# Neurospora crassa NCU04442 (UDP-glucose 4-epimerase)

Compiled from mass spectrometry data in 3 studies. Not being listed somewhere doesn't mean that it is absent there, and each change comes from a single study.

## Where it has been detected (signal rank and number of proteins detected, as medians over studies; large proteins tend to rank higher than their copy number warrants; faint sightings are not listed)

- conidia  no. 560 of 3600 (1 study)
- mycelium  no. 560 of 3600 (1 study)
- cultured cells  no. 750 of 3200 (2 studies, 660 to 840)